**pycard, Apoptosis-associated speck-like protein containing a CARD, Danio rerio**

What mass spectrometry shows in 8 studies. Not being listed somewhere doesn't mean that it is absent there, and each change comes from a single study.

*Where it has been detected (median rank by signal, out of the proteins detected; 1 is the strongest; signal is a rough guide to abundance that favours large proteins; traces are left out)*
• larval trunk  #1100 of 5700 (1 study)
• larva  #1100 of 6000 (1 study)
• sperm  #1200 of 4700 (1 study)
• embryo  #1100 of 4600 (2 studies, 710 to 1600)
• brain  #530 of 800 (1 study)
• endothelial cells  #870 of 2000 (1 study)
• atrium  #3200 of 5300 (1 study)